**Protein disulfide-isomerase A4 (PDIA4), Gallus gallus**

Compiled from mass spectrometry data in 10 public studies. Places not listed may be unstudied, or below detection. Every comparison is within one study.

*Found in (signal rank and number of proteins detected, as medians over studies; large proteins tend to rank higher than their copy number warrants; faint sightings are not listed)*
* embryonic fibroblasts	#34 of 2300 (1 study)
* bursa of Fabricius (Gallus gallus with Reticuloendotheliosis virus)	#95 of 5600 (1 study)
* midbrain	#120 of 5800 (1 study)
* DT40 cells	#210 of 5100 (2 studies, 33 to 380)
* liver	#170 of 3300 (2 studies, 94 to 240)
* skeletal muscle	#100 of 1000 (1 study)
* brain	#790 of 6300 (1 study)

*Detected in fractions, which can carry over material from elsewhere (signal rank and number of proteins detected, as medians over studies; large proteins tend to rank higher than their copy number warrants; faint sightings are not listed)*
* pectoralis major muscle, sarcoplasmic reticulum	#120 of 1700 (1 study)
* DT40 cells, chromatin	#1500 of 5700 (1 study)

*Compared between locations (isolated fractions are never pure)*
* migrasomes (collagen) vs cell body, in Gallus gallus embryo cells: 2.6-fold higher (n=3)
* migrasomes (trypsin) vs cell body, in Gallus gallus embryo cells: 2.9-fold higher (n=2)